**Hemoglobin, alpha adult 2 (hbaa2) in Danio rerio**

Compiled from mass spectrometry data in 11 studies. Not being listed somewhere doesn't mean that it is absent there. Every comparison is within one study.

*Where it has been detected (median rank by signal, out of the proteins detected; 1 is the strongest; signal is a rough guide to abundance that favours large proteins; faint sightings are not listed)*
atrium	no. 25 of 5300 (1 study)
heart	no. 21 of 1200 (1 study)
heart atrium	no. 48 of 830 (1 study)
ventricle	no. 140 of 5000 (1 study)
testis	no. 74 of 1100 (1 study)
eye	no. 140 of 1700 (2 studies, 88 to 200)
medulla oblongata	no. 120 of 580 (1 study)
sperm	no. 480 of 4700 (1 study)
telencephalon	no. 240 of 700 (1 study)
tectum and habenula	no. 260 of 720 (1 study)
liver	no. 680 of 3000 (2 studies, 49 to 1300)
gastrointestinal tract	no. 650 of 1700 (1 study)

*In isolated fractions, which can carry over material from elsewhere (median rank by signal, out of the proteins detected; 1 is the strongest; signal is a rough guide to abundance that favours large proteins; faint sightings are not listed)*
brain, myelin	no. 86 of 480 (1 study)